MG 22:5

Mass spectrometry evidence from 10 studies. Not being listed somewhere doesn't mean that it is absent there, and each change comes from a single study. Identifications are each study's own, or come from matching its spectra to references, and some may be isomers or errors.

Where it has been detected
liver (Mus musculus) — 2 studies
skeletal muscle (Danio rerio) — 1 study
GSC 8-11 cells (Homo sapiens) — 1 study
MIA PaCa-2 cells (Homo sapiens) — 1 study
frontal cortex (Homo sapiens) — 1 study
epididymal adipose tissue (Mus musculus) — 1 study
kidney (Mus musculus) — 1 study
liver tumor (Mus musculus) — 1 study
white adipose tissue (Myotis lucifugus) — 1 study
supraspinatus muscle (Rattus norvegicus) — 1 study

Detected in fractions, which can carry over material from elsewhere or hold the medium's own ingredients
frontal cortex, extracellular vesicles (Homo sapiens) — 1 study

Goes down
10 days after rotator cuff tear vs before tear, in left supraspinatus muscle of rats: 3.1-fold (n=5)